== PLP2 (Proteolipid protein 2), Chlorocebus sabaeus ==

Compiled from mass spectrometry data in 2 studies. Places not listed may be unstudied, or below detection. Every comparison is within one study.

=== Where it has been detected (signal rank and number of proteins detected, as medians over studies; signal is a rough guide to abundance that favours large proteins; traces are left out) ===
COS-7 cells  no. 150 of 7900 (1 study)
Vero E6 cells (Chlorocebus sabaeus with Severe acute respiratory syndrome coronavirus 2)  no. 3100 of 6100 (1 study)
Vero E6 cells  no. 3300 of 6100 (1 study)